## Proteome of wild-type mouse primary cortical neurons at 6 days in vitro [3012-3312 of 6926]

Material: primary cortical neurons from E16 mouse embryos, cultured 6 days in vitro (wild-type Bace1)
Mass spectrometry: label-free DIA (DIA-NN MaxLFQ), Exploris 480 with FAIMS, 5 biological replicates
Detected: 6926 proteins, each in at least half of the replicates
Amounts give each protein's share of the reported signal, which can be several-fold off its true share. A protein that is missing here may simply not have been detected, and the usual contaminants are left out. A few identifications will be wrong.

Elfn2 (Protein phosphatase 1 regulatory subunit 29) [Q68FM6]: 32 ppm; Opa3 (Optic atrophy 3 protein homolog) [Q505D7]: 32 ppm; Amdhd2 (N-acetylglucosamine-6-phosphate deacetylase) [Q8JZV7]: 32 ppm; Hmgcr (3-hydroxy-3-methylglutaryl-coenzyme A reductase) [Q01237]: 32 ppm; Wdr91 (WD repeat-containing protein 91) [Q7TMQ7]: 32 ppm; Commd10 (COMM domain-containing protein 10) [Q8JZY2]: 32 ppm; Cc2d1a (Coiled-coil and C2 domain-containing protein 1A) [Q8K1A6]: 32 ppm; Pbx3/Pbx1 (Pre-B-cell leukemia transcription factor 3) [O35317]: 32 ppm; Mtcl2 (Microtubule cross-linking factor 2) [E1U8D0]: 32 ppm; Ndufaf7 (Protein arginine methyltransferase NDUFAF7, mitochondrial) [Q9CWG8]: 32 ppm; Aamp (Angio-associated migratory protein) [J3QN89]: 32 ppm.
Nacc1 (Nucleus accumbens-associated protein 1) [Q7TSZ8]: 32 ppm; Cpne4 (Copine-4) [Q8BLR2]: 32 ppm; Nt5c2 (Cytosolic purine 5'-nucleotidase) [Q3V1L4]: 32 ppm; Acy1 (Aminoacylase-1) [Q99JW2]: 32 ppm; Fry (Protein furry homolog) [E9Q8I9]: 32 ppm; Eif2b1 (Translation initiation factor eIF2B subunit alpha) [Q99LC8]: 32 ppm; Cstf2t (Cleavage stimulation factor subunit 2 tau variant) [Q8C7E9]: 32 ppm; Mrpl49 (Large ribosomal subunit protein mL49) [Q9CQ40]: 32 ppm; Lrp2 (Low-density lipoprotein receptor-related protein 2) [A2ARV4]: 32 ppm; Mecr (Enoyl-[acyl-carrier-protein] reductase, mitochondrial) [Q9DCS3]: 32 ppm; Nrp2 (Neuropilin-2) [O35375]: 32 ppm.
Sema4c (Semaphorin-4C) [Q64151]: 32 ppm; Prkar1b (cAMP-dependent protein kinase type I-beta regulatory subunit) [P12849]: 32 ppm; Babam2 (BRISC and BRCA1-A complex member 2) [Q8K3W0]: 32 ppm; Anapc4 (Anaphase-promoting complex subunit 4) [Q91W96]: 32 ppm; Twf2 (Twinfilin-2) [Q9Z0P5]: 32 ppm; Mcm5 (DNA replication licensing factor MCM5) [P49718]: 32 ppm; Atg4b (Cysteine protease ATG4B) [Q8BGE6]: 32 ppm; Edc3 (Enhancer of mRNA-decapping protein 3) [Q8K2D3]: 32 ppm; Eea1 (Early endosome antigen 1) [Q8BL66]: 32 ppm; Txndc15 (Thioredoxin domain-containing protein 15) [Q6P6J9]: 32 ppm; Rwdd1 (RWD domain-containing protein 1) [Q9CQK7]: 32 ppm.
Lrrn1 (Leucine-rich repeat neuronal protein 1) [Q61809]: 32 ppm; Depdc5 (GATOR1 complex protein DEPDC5) [P61460]: 32 ppm; Tom1 (Target of Myb1 membrane trafficking protein) [O88746]: 31 ppm; Srxn1 (Sulfiredoxin-1) [Q9D975]: 31 ppm; Pitpnm1 (Membrane-associated phosphatidylinositol transfer protein 1) [O35954]: 31 ppm; Wdr54 (WD repeat-containing protein 54) [Q9R0D8]: 31 ppm; Map4k5 (Mitogen-activated protein kinase kinase kinase kinase 5) [Q8BPM2]: 31 ppm; Pmm2 (Phosphomannomutase 2) [Q9Z2M7]: 31 ppm; Mthfd2 (Bifunctional methylenetetrahydrofolate dehydrogenase/cyclohydrolase, mitochondrial) [P18155]: 31 ppm; Ppp6r2 (Serine/threonine-protein phosphatase 6 regulatory subunit 2) [Q8R3Q2]: 31 ppm; Tsr1 (Pre-rRNA-processing protein TSR1 homolog) [Q5SWD9]: 31 ppm.
Vwa5a (von Willebrand factor A domain-containing protein 5A) [Q99KC8]: 31 ppm; Itgb5 (Integrin beta-5) [O70309]: 31 ppm; Ablim1 (Actin-binding LIM protein 1) [Q8K4G5]: 31 ppm; Uap1 (UDP-N-acetylhexosamine pyrophosphorylase) [Q91YN5]: 31 ppm; Selenbp1 (Methanethiol oxidase) [P17563]: 31 ppm; Gipc1 (PDZ domain-containing protein GIPC1) [Q9Z0G0]: 31 ppm; Mrps16 (Small ribosomal subunit protein bS16m) [Q9CPX7]: 31 ppm; Thnsl1 (Threonine synthase-like 1) [Q8BH55]: 31 ppm; Rabggtb (Geranylgeranyl transferase type-2 subunit beta) [P53612]: 31 ppm; Casp7 (Caspase-7) [P97864]: 31 ppm; Prmt3 (Protein arginine N-methyltransferase 3) [Q922H1]: 31 ppm.
Acap2 (Arf-GAP with coiled-coil, ANK repeat and PH domain-containing protein 2) [Q6ZQK5]: 31 ppm; Ndfip1 (NEDD4 family-interacting protein 1) [Q8R0W6]: 31 ppm; Abhd6 (Monoacylglycerol lipase ABHD6) [Q8R2Y0]: 31 ppm; Kiaa0513 (Uncharacterized protein KIAA0513) [Q8R0A7]: 31 ppm; Bacc1 (BPTF-associated chromatin complex component 1) [Q9DCT6]: 31 ppm; Mark3 (MAP/microtubule affinity-regulating kinase 3) [Q03141]: 31 ppm; Nacad (NAC-alpha domain-containing protein 1) [Q5SWP3]: 31 ppm; Wtap (Pre-mRNA-splicing regulator WTAP) [Q9ER69]: 31 ppm; Dap (Death-associated protein 1) [Q91XC8]: 31 ppm; Pcdhga4 (Protocadherin gamma-A4) [Q91XY4]: 31 ppm; Lrfn4 (Leucine-rich repeat and fibronectin type-III domain-containing protein 4) [Q80XU8]: 31 ppm.
Alkbh8 (tRNA (carboxymethyluridine(34)-5-O)-methyltransferase ALKBH8) [Q80Y20]: 31 ppm; Kdm1a (Lysine-specific histone demethylase 1A) [Q6ZQ88]: 31 ppm; Bbip1 (BBSome-interacting protein 1) [J3QMK2]: 31 ppm; Morf4l1 (Mortality factor 4-like protein 1) [P60762]: 31 ppm; Rbm22 (Pre-mRNA-splicing factor RBM22) [Q8BHS3]: 31 ppm; Sec63 (Translocation protein SEC63 homolog) [Q8VHE0]: 31 ppm; Arvcf (Splicing regulator ARVCF) [P98203]: 31 ppm; Dnajb6 (DnaJ homolog subfamily B member 6) [O54946]: 31 ppm; Max (Protein max) [P28574]: 31 ppm; Txnrd2 (Thioredoxin reductase 2, mitochondrial) [Q9JLT4]: 31 ppm; Mboat2 (Membrane-bound glycerophospholipid O-acyltransferase 2) [Q8R3I2]: 31 ppm.
Maz (Myc-associated zinc finger protein) [P56671]: 31 ppm; Arhgap5 (Rho GTPase-activating protein 5) [P97393]: 31 ppm; Ptprf (Receptor-type tyrosine-protein phosphatase F) [A2A8L5]: 31 ppm; Ass1 (Argininosuccinate synthase) [P16460]: 31 ppm; Cspg4 (Chondroitin sulfate proteoglycan 4) [Q8VHY0]: 31 ppm; Mical3 ([F-actin]-monooxygenase MICAL3) [Q8CJ19]: 31 ppm; Magt1 (Dolichyl-diphosphooligosaccharide--protein glycosyltransferase subunit MAGT1) [Q9CQY5]: 31 ppm; Tiam1 (Rho guanine nucleotide exchange factor TIAM1) [Q60610]: 31 ppm; Mgat2 (Alpha-1,6-mannosyl-glycoprotein 2-beta-N-acetylglucosaminyltransferase) [Q921V5]: 31 ppm; Tab1 (TGF-beta-activated kinase 1 and MAP3K7-binding protein 1) [Q8CF89]: 31 ppm; Papola (Poly(A) polymerase alpha) [Q61183]: 31 ppm.
Itgb6 (Integrin beta-6) [Q9Z0T9]: 31 ppm; Zc3h4 (Zinc finger CCCH domain-containing protein 4) [Q6ZPZ3]: 31 ppm; Tmed5 (Transmembrane emp24 domain-containing protein 5) [Q9CXE7]: 31 ppm; Unc119 (Protein unc-119 homolog A) [Q9Z2R6]: 31 ppm; Nudcd1 (NudC domain-containing protein 1) [Q6PIP5]: 31 ppm; Map7d2 (MAP7 domain-containing protein 2) [A2AG50]: 31 ppm; Cand2 (Cullin-associated NEDD8-dissociated protein 2) [Q6ZQ73]: 30 ppm; Cmip (C-Maf-inducing protein) [Q9D486]: 30 ppm; Ppp4r2 (Serine/threonine-protein phosphatase 4 regulatory subunit 2) [Q0VGB7]: 30 ppm; Thoc5 (THO complex subunit 5 homolog) [Q8BKT7]: 30 ppm; Tcp11l1 (T-complex protein 11-like protein 1) [Q8BTG3]: 30 ppm.
Hpca (Neuron-specific calcium-binding protein hippocalcin) [P84075]: 30 ppm; Spag9 (C-Jun-amino-terminal kinase-interacting protein 4) [Q58A65]: 30 ppm; Purg (Purine-rich element-binding protein gamma) [Q8R4E6]: 30 ppm; Csrp2 (Cysteine and glycine-rich protein 2) [P97314]: 30 ppm; Gid8 (Glucose-induced degradation protein 8 homolog) [Q9D7M1]: 30 ppm; Nrp1 (Neuropilin-1) [P97333]: 30 ppm; Aph1a (Gamma-secretase subunit APH-1A) [Q8BVF7]: 30 ppm; Ncan (Neurocan core protein) [P55066]: 30 ppm; Hip1r (Huntingtin-interacting protein 1-related protein) [Q9JKY5]: 30 ppm; Sec24b (Sec24-related gene family, member B (S. cerevisiae)) [Q80ZX0]: 30 ppm; Polr2h (DNA-directed RNA polymerases I, II, and III subunit RPABC3) [Q923G2]: 30 ppm.
Dhx29 (ATP-dependent RNA helicase DHX29) [Q6PGC1]: 30 ppm; Nup37 (Nucleoporin Nup37) [Q9CWU9]: 30 ppm; Stk24/Stk25 (Serine/threonine-protein kinase 24) [Q99KH8]: 30 ppm; Ptprk (Receptor-type tyrosine-protein phosphatase kappa) [P35822]: 30 ppm; Sdc3 (Syndecan-3) [Q64519]: 30 ppm; Med18 (Mediator of RNA polymerase II transcription subunit 18) [Q9CZ82]: 30 ppm; Taf9b/Taf9 (Transcription initiation factor TFIID subunit 9B) [Q6NZA9]: 30 ppm; Ddt (D-dopachrome decarboxylase) [O35215]: 30 ppm; Camsap2 (Calmodulin-regulated spectrin-associated protein 2) [Q8C1B1]: 30 ppm; Dmd (Dystrophin) [P11531]: 30 ppm; Lrrc8c (Volume-regulated anion channel subunit LRRC8C) [Q8R502]: 30 ppm.
Fam177a1 (Protein FAM177A1) [Q8BR63]: 30 ppm; Ednrb (Endothelin receptor type B) [P48302]: 30 ppm; Pgm2 (Phosphopentomutase) [Q7TSV4]: 30 ppm; Atp6v0c (V-type proton ATPase 16 kDa proteolipid subunit c) [P63082]: 30 ppm; Serpinb6 (Serpin B6) [Q60854]: 30 ppm; Commd7 (COMM domain-containing protein 7) [Q8BG94]: 30 ppm; Golgb1 (Golgi autoantigen, golgin subfamily b, macrogolgin 1) [E9PVZ8]: 30 ppm; Golga7 (Golgin subfamily A member 7) [Q91W53]: 30 ppm; Terf2 (Telomeric repeat-binding factor 2) [O35144]: 30 ppm; Mink1 (Misshapen-like kinase 1) [Q9JM52]: 30 ppm; Bloc1s1 (Biogenesis of lysosome-related organelles complex 1 subunit 1) [O55102]: 30 ppm.
Wac (WW domain-containing adapter protein with coiled-coil) [Q924H7]: 30 ppm; Gbf1 (Golgi-specific brefeldin A-resistance guanine nucleotide exchange factor 1) [Q6DFZ1]: 30 ppm; Ak5 (Adenylate kinase isoenzyme 5) [Q920P5]: 30 ppm; Anxa11 (Annexin A11) [P97384]: 30 ppm; Rac1 (Ras-related C3 botulinum toxin substrate 1) [P63001]: 30 ppm; Fmnl2 (Formin-like protein 2) [A2APV2]: 30 ppm; Fam107b (Protein FAM107B) [Q3TGF2]: 30 ppm; Washc4 (WASH complex subunit 4) [Q3UMB9]: 30 ppm; Ero1a (ERO1-like protein alpha) [Q8R180]: 30 ppm; Cd44 (CD44 antigen) [P15379]: 30 ppm; Sorcs2 (VPS10 domain-containing receptor SorCS2) [Q9EPR5]: 30 ppm.
Slc39a10 (Zinc transporter ZIP10) [Q6P5F6]: 30 ppm; Smad2 (Mothers against decapentaplegic homolog 2) [Q62432]: 30 ppm; Clstn1 (Calsyntenin-1) [Q9EPL2]: 30 ppm; Pcyt1b (Choline-phosphate cytidylyltransferase B) [Q811Q9]: 30 ppm; Vamp7 (Vesicle-associated membrane protein 7) [P70280]: 30 ppm; Pam16 (Mitochondrial import inner membrane translocase subunit TIM16) [Q9CQV1]: 30 ppm; Sv2b (Synaptic vesicle glycoprotein 2B) [Q8BG39]: 30 ppm; Snx18 (Sorting nexin-18) [Q91ZR2]: 30 ppm; Brd4 (Bromodomain-containing protein 4) [Q9ESU6]: 30 ppm; Snrpd1 (Small nuclear ribonucleoprotein Sm D1) [P62315]: 30 ppm; Gpkow (G-patch domain and KOW motifs-containing protein) [Q56A08]: 30 ppm.
Rlbp1 (Retinaldehyde-binding protein 1) [Q9Z275]: 30 ppm; Arhgap22 (Rho GTPase-activating protein 22) [Q8BL80]: 30 ppm; Kif5a (Kinesin heavy chain isoform 5A) [P33175]: 30 ppm; Dhx36 (ATP-dependent DNA/RNA helicase DHX36) [Q8VHK9]: 30 ppm; Slk (STE20-like serine/threonine-protein kinase) [O54988]: 29 ppm; Srr (Serine racemase) [Q9QZX7]: 29 ppm; Cpne2 (Copine-2) [P59108]: 29 ppm; Atp8a2 (Phospholipid-transporting ATPase IB) [P98200]: 29 ppm; Mcm7 (DNA replication licensing factor MCM7) [Q61881]: 29 ppm; Ppp2r5b (Serine/threonine-protein phosphatase 2A 56 kDa regulatory subunit beta isoform) [Q6PD28]: 29 ppm; Slc25a27 (Mitochondrial uncoupling protein 4) [Q9D6D0]: 29 ppm.
Wdr44 (WD repeat-containing protein 44) [Q6NVE8]: 29 ppm; Armc1 (Armadillo repeat-containing protein 1) [Q9D7A8]: 29 ppm; Paxbp1 (PAX3- and PAX7-binding protein 1) [P58501]: 29 ppm; Gigyf2 (GRB10-interacting GYF protein 2) [Q6Y7W8]: 29 ppm; Prp4k (Serine/threonine-protein kinase PRP4 homolog) [Q61136]: 29 ppm; Syvn1 (E3 ubiquitin-protein ligase synoviolin) [Q9DBY1]: 29 ppm; Commd5 (COMM domain-containing protein 5) [Q8R395]: 29 ppm; Ndufaf3 (NADH dehydrogenase [ubiquinone] 1 alpha subcomplex assembly factor 3) [Q9JKL4]: 29 ppm; Rnf25 (E3 ubiquitin-protein ligase RNF25) [Q9QZR0]: 29 ppm; Scrib (Protein scribble homolog) [Q80U72]: 29 ppm; Rbm12 (RNA-binding protein 12) [Q8R4X3]: 29 ppm.
Gfm1 (Elongation factor G, mitochondrial) [Q8K0D5]: 29 ppm; Crtc1 (CREB-regulated transcription coactivator 1) [Q68ED7]: 29 ppm; Smarcd1 (SWI/SNF-related matrix-associated actin-dependent regulator of chromatin subfamily D member 1) [Q61466]: 29 ppm; Fnbp4 (Formin-binding protein 4) [Q6ZQ03]: 29 ppm; Ggt7 (Glutathione hydrolase 7) [Q99JP7]: 29 ppm; FAM120A (Constitutive coactivator of PPAR-gamma-like protein 1) [Q6A0A9]: 29 ppm; Aida (Axin interactor, dorsalization-associated protein) [Q8C4Q6]: 29 ppm; Spag7 (Sperm-associated antigen 7) [Q7TNE3]: 29 ppm; Pnma8b (PNMA family member 8B) [G3X9N3]: 29 ppm; Thumpd3 (tRNA (guanine(6)-N(2))-methyltransferase THUMP3) [P97770]: 29 ppm; Chd3 (DNA helicase) [B1AR17]: 29 ppm.
Thrap3 (Thyroid hormone receptor-associated protein 3) [Q569Z6]: 29 ppm; Usp24 (Ubiquitin carboxyl-terminal hydrolase 24) [B1AY13]: 29 ppm; Nat10 (RNA cytidine acetyltransferase) [Q8K224]: 29 ppm; Rmdn3 (Regulator of microtubule dynamics protein 3) [Q3UJU9]: 29 ppm; Atg16l1 (Autophagy-related protein 16-1) [Q8C0J2]: 29 ppm; Adpgk (ADP-dependent glucokinase) [Q8VDL4]: 29 ppm; Mcm2 (DNA replication licensing factor MCM2) [P97310]: 29 ppm; Prpf40b (Pre-mRNA-processing factor 40 homolog B) [Q80W14]: 29 ppm; Jakmip1 (Janus kinase and microtubule-interacting protein 1) [Q8BVL9]: 29 ppm; Zbtb8os (Protein archease) [Q505B7]: 29 ppm; Map9 (Microtubule-associated protein 9) [Q3TRR0]: 29 ppm.
Yipf1 (Protein YIPF1) [Q91VU1]: 29 ppm; Blvrb (Flavin reductase (NADPH)) [Q923D2]: 29 ppm; Alg9 (Alpha-1,2-mannosyltransferase ALG9) [Q8VDI9]: 29 ppm; Aagab (Alpha- and gamma-adaptin-binding protein p34) [Q8R2R3]: 29 ppm; Alg5 (Dolichyl-phosphate beta-glucosyltransferase) [Q9DB25]: 29 ppm; Efhd2 (EF-hand domain-containing protein D2) [Q9D8Y0]: 29 ppm; Rap1gap (Rap1 GTPase-activating protein 1) [A2ALS5]: 29 ppm; Mpp2 (MAGUK p55 subfamily member 2) [Q9WV34]: 29 ppm; Natd1 (Protein NATD1) [Q9DBW3]: 29 ppm; Rrp9 (U3 small nucleolar RNA-interacting protein 2) [Q91WM3]: 29 ppm; Gosr1 (Golgi SNAP receptor complex member 1) [O88630]: 29 ppm.
Dpy19l1 (Protein C-mannosyl-transferase DPY19L1) [A6X919]: 29 ppm; Slc22a23 (Solute carrier family 22 member 23) [Q3UHH2]: 29 ppm; Thra (Thyroid hormone receptor alpha) [P63058]: 29 ppm; Kat8 (Histone acetyltransferase KAT8) [Q9D1P2]: 29 ppm; Tst (Thiosulfate sulfurtransferase) [P52196]: 29 ppm; Mcmbp (Mini-chromosome maintenance complex-binding protein) [Q8R3C0]: 29 ppm; Q91WE4 (UPF0729 protein C18orf32 homolog): 29 ppm; Ssrp1 (FACT complex subunit SSRP1) [Q08943]: 29 ppm; Supt4h1a/Supt4h1b (Transcription elongation factor SPT4-A) [P63271]: 29 ppm; Glmn (Glomulin) [Q8BZM1]: 29 ppm; Itm2b (Integral membrane protein 2B) [O89051]: 29 ppm.
Trappc13 (Trafficking protein particle complex subunit 13) [Q3TIR1]: 29 ppm; Gatm (Glycine amidinotransferase, mitochondrial) [Q9D964]: 29 ppm; Mcu (Calcium uniporter protein, mitochondrial) [Q3UMR5]: 29 ppm; Vps41 (Vacuolar protein sorting-associated protein 41 homolog) [Q5KU39]: 29 ppm; Cnn2 (Calponin-2) [Q08093]: 28 ppm; Nol9 (Polynucleotide 5'-hydroxyl-kinase NOL9) [Q3TZX8]: 28 ppm; Ntrk3 (NT-3 growth factor receptor) [Q6VNS1]: 28 ppm; Gcc2 (GRIP and coiled-coil domain-containing protein 2) [Q8CHG3]: 28 ppm; Med14 (Mediator of RNA polymerase II transcription subunit 14) [A2ABV5]: 28 ppm; Znf512 (Zinc finger protein 512) [Q69Z99]: 28 ppm; Sgpl1 (Sphingosine-1-phosphate lyase 1) [Q8R0X7]: 28 ppm.
Epn1 (Epsin-1) [Q80VP1]: 28 ppm; Spryd4 (SPRY domain-containing protein 4) [Q91WK1]: 28 ppm; Rps24 (Small ribosomal subunit protein eS24) [P62849]: 28 ppm; Usf1 (Upstream stimulatory factor 1) [Q61069]: 28 ppm; Gpcpd1 (Glycerophosphocholine phosphodiesterase GPCPD1) [Q8C0L9]: 28 ppm; Iws1 (Protein IWS1 homolog) [Q8C1D8]: 28 ppm; Stx8 (Syntaxin-8) [O88983]: 28 ppm; Pdp1 ([Pyruvate dehydrogenase [acetyl-transferring]]-phosphatase 1, mitochondrial) [Q3UV70]: 28 ppm; Ntmt1 (N-terminal Xaa-Pro-Lys N-methyltransferase 1) [Q8R2U4]: 28 ppm; Maip1 (m-AAA protease-interacting protein 1, mitochondrial) [Q8BHE8]: 28 ppm; Sorbs1 (Sorbin and SH3 domain-containing protein 1) [Q62417]: 28 ppm.
Aqr (RNA helicase aquarius) [Q8CFQ3]: 28 ppm; Safb2 (Scaffold attachment factor B2) [Q80YR5]: 28 ppm; Urod (Uroporphyrinogen decarboxylase) [P70697]: 28 ppm; Trmu (Mitochondrial tRNA-specific 2-thiouridylase 1) [Q9DAT5]: 28 ppm; Shoc2 (Leucine-rich repeat protein SHOC-2) [O88520]: 28 ppm; Dennd1a (DENN domain-containing protein 1A) [Q8K382]: 28 ppm; Prkag1 (5'-AMP-activated protein kinase subunit gamma-1) [O54950]: 28 ppm; Ppp1r10 (Serine/threonine-protein phosphatase 1 regulatory subunit 10) [Q80W00]: 28 ppm; Hdgfl2 (Hepatoma-derived growth factor-related protein 2) [Q3UMU9]: 28 ppm; Nudt9 (ADP-ribose pyrophosphatase, mitochondrial) [Q8BVU5]: 28 ppm; Hdac3 (Histone deacetylase 3) [O88895]: 28 ppm.
Pde1a (Dual specificity calcium/calmodulin-dependent 3',5'-cyclic nucleotide phosphodiesterase 1A) [Q61481]: 28 ppm; Dlg1 (Disks large homolog 1) [Q811D0]: 28 ppm; Rasa3 (Ras GTPase-activating protein 3) [Q60790]: 28 ppm; Adam9 (Disintegrin and metalloproteinase domain-containing protein 9) [Q61072]: 28 ppm; Nup214 (Nuclear pore complex protein Nup214) [Q80U93]: 28 ppm; Ppp4r1 (Serine/threonine-protein phosphatase 4 regulatory subunit 1) [Q8K2V1]: 28 ppm; Adam23 (Disintegrin and metalloproteinase domain-containing protein 23) [Q9R1V7]: 28 ppm; Mto1 (5-taurinomethyluridine-[tRNA] synthase subunit MTO1, mitochondrial) [Q923Z3]: 28 ppm; Srpk2 (SRSF protein kinase 2) [O54781]: 28 ppm; Mccc1 (Methylcrotonoyl-CoA carboxylase subunit alpha, mitochondrial) [Q99MR8]: 28 ppm; Tenm3 (Teneurin-3) [Q9WTS6]: 28 ppm.
Fhip2a (FHF complex subunit HOOK interacting protein 2A) [Q8CDM8]: 28 ppm; Nrm (Nurim) [Q8VC65]: 28 ppm; Ca2 (Carbonic anhydrase 2) [P00920]: 28 ppm; Pex14 (Peroxisomal membrane protein PEX14) [Q9R0A0]: 28 ppm; Mrps22 (Small ribosomal subunit protein mS22) [Q9CXW2]: 28 ppm; Ptgr2 (Prostaglandin reductase 2) [Q8VDQ1]: 28 ppm; Sts (Steryl-sulfatase) [P50427]: 28 ppm; Scn3b (Sodium channel regulatory subunit beta-3) [Q8BHK2]: 28 ppm; Avl9 (Late secretory pathway protein AVL9 homolog) [Q80U56]: 28 ppm; Eif4ebp2 (Eukaryotic translation initiation factor 4E-binding protein 2) [P70445]: 28 ppm; Pkn2 (Serine/threonine-protein kinase N2) [Q8BWW9]: 28 ppm.
Gtf2e2 (General transcription factor IIE subunit 2) [Q9D902]: 28 ppm; Spon1 (Spondin-1) [Q8VCC9]: 28 ppm; Smarcc1 (SWI/SNF complex subunit SMARCC1) [P97496]: 28 ppm; Mrps10 (Small ribosomal subunit protein uS10m) [Q80ZK0]: 28 ppm; Gcat (2-amino-3-ketobutyrate coenzyme A ligase, mitochondrial) [O88986]: 28 ppm; Msto1 (Protein misato homolog 1) [Q2YDW2]: 28 ppm; Jmjd6 (Bifunctional arginine demethylase and lysyl-hydroxylase JMJD6) [Q9ERI5]: 28 ppm; Bloc1s2 (Biogenesis of lysosome-related organelles complex 1 subunit 2) [Q9CWG9]: 28 ppm; Mrfap1 (MORF4 family-associated protein 1) [Q9CQL7]: 28 ppm; Mrpl13 (Large ribosomal subunit protein uL13m) [Q9D1P0]: 28 ppm; Tmem263 (Transmembrane protein 263) [Q9DAM7]: 28 ppm.
Yes1 (Tyrosine-protein kinase Yes) [Q04736]: 27 ppm; Paf1 (RNA polymerase II-associated factor 1 homolog) [Q8K2T8]: 27 ppm; Scai (Protein SCAI) [Q8C8N2]: 27 ppm; Ptgr1 (Prostaglandin reductase 1) [Q91YR9]: 27 ppm; Iah1 (Isoamyl acetate-hydrolyzing esterase 1 homolog) [Q9DB29]: 27 ppm; Tcof1 (Treacle protein) [O08784]: 27 ppm; Hsd17b8 ((3R)-3-hydroxyacyl-CoA dehydrogenase) [P50171]: 27 ppm; Coq6 (Ubiquinone biosynthesis monooxygenase COQ6, mitochondrial) [Q8R1S0]: 27 ppm; Mrpl11 (Large ribosomal subunit protein uL11m) [Q9CQF0]: 27 ppm; Tex264 (Testis-expressed protein 264 homolog) [E9Q137]: 27 ppm; Crat (Carnitine O-acetyltransferase) [P47934]: 27 ppm.
Cep170b (Centrosomal protein of 170 kDa protein B) [Q80U49]: 27 ppm; Rab8b (Ras-related protein Rab-8B) [P61028]: 27 ppm; Ints3 (Integrator complex subunit 3) [Q7TPD0]: 27 ppm; Phax (Phosphorylated adapter RNA export protein) [Q9JJT9]: 27 ppm.